**N1,N10-Dicoumaroylspermidine**

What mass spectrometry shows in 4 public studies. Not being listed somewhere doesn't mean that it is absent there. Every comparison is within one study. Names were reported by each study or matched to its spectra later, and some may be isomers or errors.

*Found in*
• cecum (Mus musculus with Escherichia coli) [1 study]
• cecum (Mus musculus) [1 study]
• cecal contents (Mus musculus) [1 study]
• stomach contents (Mus musculus) [1 study]
• proximal small intestine contents (Mus musculus) [1 study]
• mid small intestine contents (Mus musculus) [1 study]
• distal small intestine contents (Mus musculus) [1 study]
• feces (microbial community with Homo sapiens) [1 study]

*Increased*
• amoxicillin vs vehicle [luminal contents of the cecum of C57BL/6 mice]: 29-fold (n=6)
• amoxicillin vs vehicle [luminal contents of the colon of C57BL/6 mice]: 25-fold (n=5)
• amoxicillin vs vehicle [luminal contents of the distal small intestine of C57BL/6 mice]: 9.8-fold (n=6)